**ABLIM1 – Actin binding LIM protein 1 in Felis catus**

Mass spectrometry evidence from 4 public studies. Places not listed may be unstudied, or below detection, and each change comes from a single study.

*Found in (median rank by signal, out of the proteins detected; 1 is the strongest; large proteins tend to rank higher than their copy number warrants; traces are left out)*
- heart [no. 170 of 530 (1 study)]
- brain [no. 460 of 1300 (1 study)]
- connective tissue [no. 1200 of 1800 (1 study)]
- renal cortex [no. 1500 of 2600 (1 study)]
- renal medulla [no. 1600 of 2400 (1 study)]